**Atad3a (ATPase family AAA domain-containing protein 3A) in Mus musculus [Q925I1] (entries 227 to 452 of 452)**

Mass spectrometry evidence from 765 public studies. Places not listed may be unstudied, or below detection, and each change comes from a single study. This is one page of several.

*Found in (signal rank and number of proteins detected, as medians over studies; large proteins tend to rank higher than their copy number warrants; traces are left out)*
• cortico-hippocampal neurons; rank 1600 of 4000 (1 study)
• Paneth cells (Mus musculus with Salmonella enterica); rank 1800 of 4600 (1 study)
• flexor digitorum brevis muscle; rank 1100 of 1700 (1 study)
• Hepa 1-6 cells; rank 2000 of 6100 (2 studies, 1600 to 2500)
• cortical cultures (Mus musculus with Human alphaherpesvirus 1); rank 1700 of 4100 (1 study)
• aortic root; rank 1300 of 2400 (1 study)
• quadriceps muscle; rank 1500 of 3100 (3 studies, 910 to 1600)
• kidney cortex; rank 1100 of 1700 (1 study)
• cortex; rank 1500 of 3400 (4 studies, 810 to 1900)
• Hoxb8-derived macrophages; rank 1900 of 5100 (2 studies, 1800 to 2000)
• lung adenocarcinoma cells; rank 2000 of 5500 (1 study)
• glomerular endothelial cells; rank 1700 of 4000 (1 study)
• back skin; rank 1600 of 3600 (1 study)
• muscle stem cells; rank 2100 of 5900 (2 studies, 1500 to 2700)
• MIN6 cells; rank 2100 of 5600 (2 studies, 1800 to 2400)
• cortical GFP-negative cells; rank 1700 of 3900 (2 studies, 1200 to 2300)
• pancreatic cancer cells; rank 2300 of 7100 (1 study)
• lung; rank 2100 of 6000 (16 studies, middle half 1700 to 2700)
• kidney medullary cells; rank 1800 of 4200 (1 study)
• bone marrow pro/pre-B cells; rank 1800 of 4200 (1 study)
• neocortex; rank 2000 of 5100 (1 study)
• hippocampal CA pyramidal cell layer; rank 1700 of 3800 (1 study)
• lymph node fibroblastic reticular cells; rank 1500 of 2800 (1 study)
• bone marrow monocytes; rank 1800 of 4100 (1 study)
• cecal submucosal edema; rank 1300 of 2100 (1 study)
• microglia; rank 2200 of 6000 (9 studies, middle half 1800 to 2200)
• BMA3.1A7 cells; rank 2100 of 5500 (1 study)
• calvarial osteoblasts; rank 2000 of 4800 (1 study)
• cortical cultures; rank 1900 of 4200 (1 study)
• reticulocytes; rank 1300 of 1900 (1 study)
• pulmonary artery smooth muscle cells; rank 1400 of 2200 (1 study)
• frontal cortex; rank 2200 of 5400 (2 studies, 1500 to 2800)
• medial prefrontal cortex; rank 1500 of 2400 (1 study)
• AML12 cells; rank 1900 of 4100 (3 studies, 1800 to 2300)
• Hoxb8 progenitor cells; rank 2100 of 4800 (1 study)
• oocytes; rank 1800 of 3700 (3 studies, 1600 to 2600)
• alveolar macrophages; rank 1900 of 4000 (1 study)
• astrocytes; rank 2500 of 6800 (2 studies, 1700 to 3400)
• dentate gyrus granule cell layer; rank 1900 of 3700 (1 study)
• cultured microglia; rank 2600 of 7000 (1 study)
• bone marrow-derived dendritic cells (Mus musculus with Murine coronavirus); rank 1600 of 2600 (1 study)
• activated T cells; rank 1600 of 2300 (1 study)
• pericytes; rank 2400 of 5000 (1 study)
• nucleus accumbens; rank 2000 of 3600 (2 studies, 1100 to 2900)
• spleen T cells; rank 2000 of 3300 (1 study)
• blood myeloid cells; rank 2700 of 6000 (1 study)
• forepaw; rank 2100 of 3500 (1 study)
• 3T3-L1 adipocytes; rank 1900 of 3000 (1 study)
• bone marrow neutrophils; rank 2300 of 4100 (2 studies, 1800 to 2900)
• lens; rank 2100 of 3100 (2 studies, 2000 to 2100)
• mast cells; rank 3000 of 6600 (1 study)
• granulosa cells; rank 2100 of 3200 (1 study)
• liver endothelial cells; rank 2400 of 4100 (1 study)
• lineage-negative bone marrow cells; rank 2400 of 4000 (1 study)
• sciatic nerve; rank 2400 of 3900 (2 studies, 2100 to 2700)
• iKras PDAC cells; rank 2900 of 5100 (1 study)
• lung neutrophils; rank 2600 of 4000 (2 studies, 2400 to 2800)
• Hoxb8-derived neutrophils; rank 2600 of 3900 (1 study)
• hippocampal graft (Homo sapiens with Mus musculus); rank 3900 of 7600 (1 study)

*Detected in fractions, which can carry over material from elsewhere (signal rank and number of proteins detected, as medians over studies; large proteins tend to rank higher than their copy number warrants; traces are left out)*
• hippocampus, autophagic vesicles; rank 67 of 1800 (1 study)
• primary hepatocytes, insoluble fraction; rank 110 of 2200 (1 study)
• kidney, integral membranes; rank 110 of 1700 (1 study)
• spleen, integral membranes; rank 130 of 2200 (1 study)
• embryonic stem cells, mitotic chromosomes; rank 200 of 3100 (1 study)
• heart, integral membranes; rank 120 of 1100 (1 study)
• urinary bladder, integral membranes; rank 160 of 1800 (1 study)
• intestinal organoids, mitochondria; rank 200 of 2700 (1 study)
• brown adipocytes, mitochondria; rank 230 of 3200 (1 study)
• intestine, integral membranes; rank 200 of 1900 (1 study)
• mesothelial cells, membranes; rank 350 of 6000 (1 study)
• brown adipose tissue, mitochondria; rank 160 of 1100 (7 studies, 110 to 230)
• lung, integral membranes; rank 230 of 2200 (1 study)
• forebrain, integral membranes; rank 240 of 1900 (1 study)
• liver, mitochondria; rank 230 of 1600 (7 studies, 170 to 680)
• skeletal muscle, integral membranes; rank 190 of 1100 (1 study)
• heart, mitochondria; rank 200 of 1200 (8 studies, middle half 180 to 310)
• kidney, mitochondria; rank 200 of 1100 (2 studies, 190 to 210)
• embryonic stem cells, nucleus; rank 500 of 6700 (1 study)
• heart, membranes; rank 370 of 3800 (2 studies, 270 to 480)
• skeletal muscle, mitochondria; rank 200 of 1000 (1 study)
• kidney, extracted fraction; rank 290 of 2300 (1 study)
• macrophages, ribosomes; rank 250 of 1400 (1 study)
• embryonic stem cells, nuclear extract; rank 420 of 3800 (1 study)
• kidney tubular epithelial cells, mitochondria; rank 250 of 1400 (1 study)
• cerebral cortex, synaptic membranes; rank 230 of 1100 (1 study)
• heart, decellularized extracellular matrix; rank 390 of 2600 (1 study)
• cerebral cortex, synaptoneurosomes; rank 710 of 8600 (1 study)
• brain, mitochondria; rank 380 of 2400 (3 studies, 310 to 680)
• striatum synaptosomes, synaptosomes; rank 450 of 2500 (1 study)
• hippocampus, synaptosomes; rank 560 of 3900 (6 studies, 140 to 1100)
• brain, membranes; rank 560 of 3900 (3 studies, 440 to 770)
• striatum, synaptic membranes; rank 480 of 2700 (2 studies, 450 to 500)
• spinal cord, insoluble fraction; rank 580 of 3800 (1 study)
• prefrontal cortex, synaptic membranes; rank 540 of 3100 (1 study)
• liver, cytoplasm; rank 830 of 6600 (1 study)
• brain, synaptoneurosomes; rank 680 of 4300 (1 study)
• cerebral cortex, synaptosomes; rank 840 of 6400 (2 studies, 340 to 1300)
• heart left ventricle, soluble fraction; rank 670 of 3800 (1 study)
• hippocampus, P2 membrane fraction; rank 580 of 2900 (1 study)
• GT1-7 cells, mitochondria; rank 630 of 3400 (1 study)
• retina, membranes; rank 730 of 4200 (1 study)
• synaptosomes; rank 550 of 2300 (2 studies, 390 to 720)
• bone marrow, membranes; rank 1100 of 8500 (1 study)
• hippocampus, FACS-sorted mossy fiber synaptosomes; rank 580 of 2400 (1 study)
• pluripotent stem cells, chromatin; rank 880 of 5600 (1 study)
• liver, nuclear extract; rank 1000 of 6500 (1 study)
• pancreas, soluble fraction; rank 810 of 4000 (1 study)
• frontal cortex, synaptosomes; rank 730 of 3000 (1 study)
• C2C12 cells, nucleus; rank 1100 of 5800 (1 study)
• GT1-7 cells, light organelle pellet; rank 820 of 3500 (1 study)
• stem cells, chromatin; rank 960 of 4300 (1 study)
• brain, synaptic vesicles; rank 860 of 3100 (1 study)
• cerebellum, synaptic membranes; rank 850 of 3000 (1 study)
• hippocampus, synaptic membranes; rank 850 of 2900 (1 study)
• primary hepatocytes, culture medium; rank 840 of 2900 (1 study)
• brain, pericentric heterochromatin; rank 850 of 2800 (1 study)
• cortical neuron soma, soma; rank 1300 of 5800 (1 study)
• liver, membranes; rank 1000 of 3500 (1 study)
• striatum, synaptosomes; rank 1500 of 7800 (1 study)
• gastrocnemius muscle, soluble fraction; rank 1200 of 4300 (1 study)
• small intestinal epithelial cells, membranes; rank 1500 of 6400 (1 study)
• cortical neuron neurites, neurites; rank 1400 of 4500 (1 study)
• brain microvessels, microvascular fragments; rank 2000 of 9100 (1 study)
• kidney, nuclear extract; rank 2000 of 7200 (1 study)
• C2C12 cells, cytoplasm; rank 2100 of 6900 (1 study)

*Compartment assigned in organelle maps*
• mitochondrion; cortical neurons, liver, E14TG2a cells, RAW264.7 cells

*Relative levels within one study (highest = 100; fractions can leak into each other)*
• right ventricle 100, left ventricle 98, left atrium 37, right atrium 31
• skeletal muscle 100, cerebellum 81, telencephalon 60, spleen 59, down to lung 42
• liver 100, kidney 78, brain 56
• kidney 100, spleen 16, thymus 14, lung 10
• BV-2 cells 100, cultured microglia 48, microglia 34
• heart 100, small intestine 86, stomach 77, kidney 76, down to lung 25
• fractions of neural stem cells: nucleus 100, whole 77, cytosol 38
• fractions of 4T1 cells: blebbisomes 100, motile vesicles 68, 2800 g pellet 33, large extracellular vesicles 14, down to small extracellular vesicles 1

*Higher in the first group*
• primary B cells from mouse lymph nodes, activated in culture; LPS + IL-4 stimulation vs naive: 1.7x (n=3)
• primary B cells from mouse lymph nodes; activated vs naive: 1.9x (n=3)
• CD19+ B cells sorted from lymph nodes of adult C57BL/6 mice; LPS and IL-4 (24 h) vs naive: 1.5x (n=3)
• B cells purified from lymph nodes of adult C57BL/6 mice; anti-IgM + anti-CD40 (40 h) vs naive: 1.6x (n=3)
• blastocysts from C57BL/6J female x PWK/PhJ male mice, cultured in vitro from 8-cell embryos vs full-grown oocytes of C57BL/6J female mice; blastocyst vs full-grown oocyte: 2.6x (n=2)
• brown adipose tissue of mice; 12 weeks high-fat diet vs chow diet, in wild type: 1.4x (n=4)
• primary CD4+ T cells from mice transduced with an empty vector; CD3/CD28 activation for 24 h vs non-stimulated, empty vector: 1.8x (n=4)
• primary CD4+ T cells from mice transduced with an empty vector; CD3/CD28 activation for 48 h vs non-stimulated, empty vector: 2x (n=4)
• mouse embryonic fibroblasts and early iPSC colonies during reprogramming with Yamanaka factors; CYLD-deficient vs wild-type, day 3 of reprogramming: 1.5x (n=3)
• mouse embryonic fibroblasts and early iPSC colonies during reprogramming with Yamanaka factors; CYLD-deficient vs wild-type, day 4 of reprogramming: 1.6x (n=3)
• mouse embryonic fibroblasts and early iPSC colonies during reprogramming with Yamanaka factors; day 3 vs day 0 of reprogramming, wild-type: 1.9x (n=3)
• mouse embryonic fibroblasts and early iPSC colonies during reprogramming with Yamanaka factors; day 3 vs day 0 of reprogramming, CYLD-deficient: 1.9x (n=3)
• gastrocnemius muscle of adult male mice; COX10 knockout vs wild type: 2x (n=3)
• ultrapure mitochondria isolated from hearts of 11-week-old mice; Ssbp1 knockout vs control: 1.8x (n=5)
• ultrapure mitochondria isolated from hearts of 17-week-old mice; Ssbp1 knockout vs control: 2.6x (n=5)
• heart of young mice; cardiac-specific Cox10 knockout vs wild type: 1.5x (n=5)
• Percoll-purified mitochondria from hearts of mice; Polrmt knockout vs control: 1.7x (n=9)
• Percoll-purified mitochondria from hearts of mice; Tfam knockout vs control: 2.3x (n=2)
• Percoll-purified mitochondria from hearts of mice; Mterf4 knockout vs control: 2.6x (n=4)
• Percoll-purified mitochondria from hearts of mice; Lrpprc knockout vs control: 2.1x (n=3)
• Percoll-purified mitochondria from hearts of mice; Twnk knockout vs control: 1.8x (n=3)
• hearts of C57BL/6J mice; Ant1 knockout vs wild type: 3.7x (n=3)
• immortalized bone-marrow-derived macrophages from mice; Pam3CSK4 (100 ng/mL, 6 h) vs untreated: 2.3x (n=3)
• immortalized bone-marrow-derived macrophages from mice; extracellular Kdo2-lipid A (1 ng/mL, 24 h) vs untreated: 3.3x (n=3)
• immortalized bone-marrow-derived macrophages from mice; transfected Kdo2-lipid A (1 ng/mL, 24 h) vs untreated: 2.6x (n=3)
• immortalized bone-marrow-derived macrophages from mice; Pam3CSK4 priming then transfected Kdo2-lipid A vs untreated: 1.6x (n=3)
• immortalized bone-marrow-derived macrophages from mice; Pam3CSK4 priming then transfected lipid IVa vs untreated: 2.5x (n=3)
• kidney of C57BL/6J mice; 4 weeks vs 1 week of age: 1.9x (n=10)
• liver tissue of adult male C57BL/6N mice on a high-fat diet; IMT vs vehicle, both on a high-fat diet: 1.5x (n=3)
• ultrapure mitochondria isolated from liver of adult male C57BL/6N mice on a chow diet; IMT vs vehicle, both on a chow diet: 1.5x (n=3)
• ultrapure mitochondria isolated from liver of adult male C57BL/6N mice on a high-fat diet; IMT vs vehicle, both on a high-fat diet: 1.7x (n=3)
• liver of mice; liver-specific Lonp1 knockout vs wild type: 2.3x (n=3)
• naive CD4+ T cells purified from spleens of mice; 24 h activation with anti-CD3/CD28 vs resting, young mice: 1.7x (n=3)
• primary hepatocytes isolated from liver of adult male C57BL/6NTac mice and 2D-cultured vs liver of adult male C57BL/6NTac mice; 24 h 2D culture of primary hepatocytes vs whole liver: 2.3x (n=8)
• subcutaneous white adipose tissue of male C57BL/6J mice; cold (5 °C) vs thermoneutral (30 °C), 3 weeks: 3.3x (n=5)
• white adipose tissue of mice; 5% protein vs 20% protein diet, both high-carbohydrate, wild type: 2x (n=4)

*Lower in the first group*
• 3T3-L1 adipocytes differentiated in culture; Lactobacillus reuteri lysate vs untreated, day 8 of differentiation: 1.6x (n=4)
• EpCAM+ colonic epithelial cells sorted from distal colon of C57BL/6 mice; wild-type C. rodentium-attached cells (6 dpi) vs uninfected: 1.3x (n=3)
• cultured mouse cells with mutant ZNG1 vs cultured mouse cells with wild-type ZNG1; ZNG1 mutant vs wild type, both with Beng50: 1.8x (n=4)
• in vitro activated cytotoxic T lymphocytes from mouse, maintained in IL-2; Usp30 knockout vs wild type, IL-2 maintained: 2.7x (n=4)
• in vitro activated cytotoxic T lymphocytes from mouse, maintained in IL-2; Usp30 knockout vs wild type, both restimulated with anti-CD3 for 4.5 h: 2.6x (n=4)
• in vitro activated cytotoxic T lymphocytes from mouse, maintained in IL-2; Usp30 knockout vs wild type, both restimulated with anti-CD3 for 4.5 h plus cycloheximide: 2.8x (n=4)
• NP-40 soluble fraction of left ventricles of 14-17 week old mice; Rbm20 P635L knock-in vs wild type: 1.5x (n=6)
• NP-40 soluble fraction of left ventricles of 14-17 week old mice; Rbm20 R636Q knock-in vs wild type: 1.5x (n=6)
• inguinal white adipose tissue of adult male C57BL/6J mice; high-fat diet-induced obesity vs chow-fed control: 1.8x (n=5)
• kidney of adult mice; unilateral ureteral obstruction vs sham operation: 7.3x (n=5)
• liver of BALB/c nude mice; SEKI melanoma xenograft cachexia vs tumour-free controls, females: 1.3x (n=2)
• cultured primary mouse mast cells; IgE and IL-4 vs untreated: 1.5x (n=4)
• purified monocytic myeloid-derived suppressor cells differentiated ex vivo from bone marrow of C57BL/6 mice vs ex vivo differentiated bone marrow-derived myeloid cells of C57BL/6 mice cultured in B16F0-MCSF conditioned medium; monocytic MDSC vs TAM: 4x (n=3)
• mouse NIH-3T3 fibroblasts; valinomycin vs vehicle: quantified only in DMSO control (n=3)
• oocytes isolated from mouse ovaries; postnatal day 5 vs day 2: 1.8x (n=6)
• right ventricle of mice; Pkp2 conditional knockout vs control: 1.5x (n=5)

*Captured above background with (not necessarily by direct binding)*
• pull-downs with anti-gephyrin or control binders from cortex and hippocampus lysates of adult C57BL/6J mice; anti-gephyrin DARPin-hFc 27G2 pull-down vs control DARPin E3_5-hFc pull-down: quantified only in DARPin 27G2 (n=3, technical repeats)
• APEX2 proximity-labelling streptavidin pull-downs from mouse C2C12 myoblasts; Twinkle-APEX2 vs empty vector: quantified only in Twinkle-APEX2 (n=3)
• APEX2 proximity-labelling streptavidin pull-downs from mouse C2C12 myoblasts; Twinkle-K320E-APEX2 vs empty vector: quantified only in K320E-APEX2 (n=3)
• affinity pull-downs from cultured mouse cells; TUBA4A pull-down vs GFP alone: 3.6x (n=8)
• co-immunoprecipitates from cultured mouse hippocampal neurons (DIV 20); alpha-adducin pull-down vs control IgG: quantified only in adducin bait (n=2)
• anti-FLAG pull-downs from Eif4a2-knockout mouse embryonic stem cells; FLAG-Eif4a2 isoform 1 pull-down vs empty FLAG vector: 3x (n=3)
• EU-RNA click-chemistry pull-downs from mouse embryonic stem cells; EU-labelled vs no-EU control, 2 h of NANOG degradation: 4.5x (n=3)
• TRAP eluates from hearts of RiboTag mice; HA ribosome pull-down vs control without HA, sham surgery: 2.6x (n=4)
• TRAP eluates from hearts of RiboTag mice; HA ribosome pull-down vs control without HA, after transverse aortic constriction: 2.1x (n=4)
• streptavidin pull-downs of mitochondrial proximity-labeled proteins from dissociated kidney cells of healthy C57BL/6 mice; photocatalyst CAT-S labeling vs no-catalyst control: 2.8x (n=3)
• anti-HA pull-downs from mouse N2a cells stably expressing HA-FLAG-tagged proteins; HA-FLAG-CCNF pull-down vs HA-FLAG-TBC1D7 pull-down: quantified only in CCNF bait (n=3)
• antibody-guided proximity-labeling pull-downs from mouse RAW264.7 macrophage cells; SSBP1 antibody vs PABPC1 antibody: 2.8x (n=3)
• streptavidin pull-downs of biotinylated proteins from mouse RAW264.7 macrophage cells expressing TurboID; TurboID-TTP pull-down vs TurboID alone, both after epoxomicin for 4 h: 2.3x (n=3)
• anti-IgG and anti-ASZ1 immunoprecipitates from adult wild-type mouse testis; ASZ1 pull-down vs IgG control: quantified only in ASZ1 IP (n=2)

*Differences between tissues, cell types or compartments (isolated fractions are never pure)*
• extracellular vesicles from mouse 4T1 breast cancer cells; MoVes vs small EVs: 300x higher (n=3)
• extracellular vesicles from mouse 4T1 breast cancer cells; MoVes vs large EVs: 4.2x higher (n=3)
• Mus musculus; isolated brain endothelial cells vs full brain tissue: 1.6x lower (n=4)
• Mus musculus; GFP-positive interneurons vs GFP-negative cells, both sham: 1.6x lower (n=6)
• Mus musculus; heart vs skeletal muscle: 1.7x lower (n=4)
• Mus musculus; kidney vs brain: 1.4x higher (n=2)
• Mus musculus; kidney vs brain: 1.5x higher (n=2)
• Mus musculus nuclear extract; kidney vs liver, ZT4: 2.6x lower (n=3)
• heart tissue of mice; left atrium vs left ventricle: 2.6x lower (n=3)
• Mus musculus; liver vs brain: 1.8x higher (n=2)
• Mus musculus; liver vs brain: 1.6x higher (n=2)
• Mus musculus; lung vs kidney: 12x lower (n=3)
• Mus musculus membranes; lung vs liver: 5.5x lower (n=3)
• Mus musculus nuclear extract; lung vs liver, ZT7: 2.2x lower (n=3)
• Mus musculus nuclear extract; lung vs liver, ZT10: 3.8x lower (n=3)
• mouse neural stem cells; nucleus vs cytosol: 2.5x higher (n=4)
• Mus musculus; outer nuclear layer vs photoreceptor segments, in control mice: 45x lower (n=6)
• heart tissue of mice; right atrium vs right ventricle: 3.3x lower (n=3)
• myosin-heavy-chain-immunolabeled, laser-microdissected skeletal muscle fibers from soleus and tibialis anterior of wild-type mice; type IIx vs type IIb fibers: 1.9x higher (n=13)
• Mus musculus T-cell blasts; TIS vs parental cell lysate: 5.8x lower (n=3)
• Mus musculus T-cell blasts; exosomes vs parental cell lysate: 9.9x lower (n=3)
• Mus musculus T-cell blasts; TIS vs parental cell lysate: 5.4x lower (n=3)
• Mus musculus T-cell blasts; exosomes vs parental cell lysate: 68x lower (n=3)
• Mus musculus; telencephalon vs cerebellum: 1.3x lower (n=4)

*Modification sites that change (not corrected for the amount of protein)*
• S288 phosphorylation (Q925I1): mouse embryonic fibroblast lysate immobilized on beads, on-bead in vitro kinase assay; wild-type ULK1 vs kinase-dead ULK1: 28x lower (n=3)
• S320 phosphorylation (Q925I1): ULK1/ULK2 double knockout mouse embryonic fibroblasts; HBSS starvation (1 h) vs fed DMEM, in ULK1-re-expressing cells: 1.8x higher (n=5)